== SPTBN1, Spectrin beta chain in Oryctolagus cuniculus ==

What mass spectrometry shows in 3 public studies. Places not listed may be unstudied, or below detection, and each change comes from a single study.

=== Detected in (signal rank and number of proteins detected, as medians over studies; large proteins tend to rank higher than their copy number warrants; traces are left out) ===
* heart left ventricle: #22 of 4300 (1 study)
* liver (Oryctolagus cuniculus with Rabbit haemorrhagic disease virus): #640 of 1200 (1 study)

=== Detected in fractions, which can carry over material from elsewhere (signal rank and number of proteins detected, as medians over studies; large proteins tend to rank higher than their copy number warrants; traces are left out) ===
* brain, extracellular vesicles: #2 of 1600 (1 study)